## RNA-binding protein RMD9, mitochondrial (RMD9) in Saccharomyces cerevisiae [P53140]

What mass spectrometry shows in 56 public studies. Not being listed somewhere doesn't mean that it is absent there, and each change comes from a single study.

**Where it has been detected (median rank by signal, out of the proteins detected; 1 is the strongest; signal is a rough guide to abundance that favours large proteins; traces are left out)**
cultured cells; #1700 of 3600 (47 studies, middle half 1300 to 2000)

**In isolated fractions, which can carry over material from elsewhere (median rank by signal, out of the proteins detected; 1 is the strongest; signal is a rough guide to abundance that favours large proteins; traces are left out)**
cultured cells, mitochondria; #340 of 2600 (7 studies, 89 to 810)
cultured cells, 3,000 g pellet; #680 of 3900 (1 study)
cultured cells, 1,000 g pellet; #750 of 3900 (1 study)

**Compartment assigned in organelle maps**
mitochondrion; yeast cells

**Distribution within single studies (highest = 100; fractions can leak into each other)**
fractions of cultured cells: 3,000 g pellet 100, 1,000 g pellet 79, 6,000 g pellet 15, 78,000 g pellet 1, down to 12,000 g pellet 1

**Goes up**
Saccharomyces cerevisiae cells; ethanol vs glucose as carbon source, wild type: 2-fold (n=4)

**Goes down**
Saccharomyces cerevisiae chemostat cultures at dilution rate 0.2 per hour; nitrogen limitation (C/N 50) vs carbon limitation: 1.5-fold (n=2)
Saccharomyces cerevisiae cells grown in synthetic complete glucose medium; ups1Δ vs wild type: 1.7-fold (n=4)

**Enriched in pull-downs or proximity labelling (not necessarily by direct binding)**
anti-HA pull-downs from Saccharomyces cerevisiae cell lysates; HA-PUB1 WT pull-down vs background control pull-down: 6.1-fold (n=5)
anti-FLAG pull-downs from Saccharomyces cerevisiae cells; FLAG-tagged Jlp2 pull-down vs HA-tagged Jlp2 control: 7.6-fold (n=4)

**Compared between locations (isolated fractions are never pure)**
high-speed sedimentation fractions of cross-linked lysate of Saccharomyces cerevisiae cells expressing Myc-tagged Tpk3; pellet vs supernatant fraction, unstressed: 2.3-fold higher (n=3)